**Homo sapiens ARSE – Arylsulfatase E [F5H324]**

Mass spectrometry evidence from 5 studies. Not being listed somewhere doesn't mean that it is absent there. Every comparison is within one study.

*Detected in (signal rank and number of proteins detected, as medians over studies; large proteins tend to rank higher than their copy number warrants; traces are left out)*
proximal tubular epithelial cells [#2300 of 6400 (1 study)]
renal proximal tubular epithelial cells (Homo sapiens with BK polyomavirus) [#3600 of 6400 (1 study)]
renal proximal tubular epithelial cells [#3700 of 6400 (1 study)]
iPSC-derived astrocytes (Homo sapiens with JC polyomavirus) [#5100 of 7600 (1 study)]

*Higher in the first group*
human Ff-I01 iPSCs differentiated into hepatocyte-like cells in 2D culture; day 4 of differentiation vs day 0 iPSCs: 4.6× (n=2)
human Ff-I01 iPSCs differentiated into hepatocyte-like cells in 2D culture; day 7 of differentiation vs day 0 iPSCs: 3.9× (n=3)
human Ff-I01 iPSCs differentiated into hepatocyte-like cells in 2D culture; day 9 of differentiation vs day 0 iPSCs: 3.2× (n=3)
human Ff-I01 iPSCs differentiated into hepatocyte-like cells in 2D culture; day 11 of differentiation vs day 0 iPSCs: 4.4× (n=3); this study has 3 more such comparisons
human K029A melanoma cells; chronic BRAF-inhibitor resistant vs parental, both DMSO-treated: 1.4× (n=3)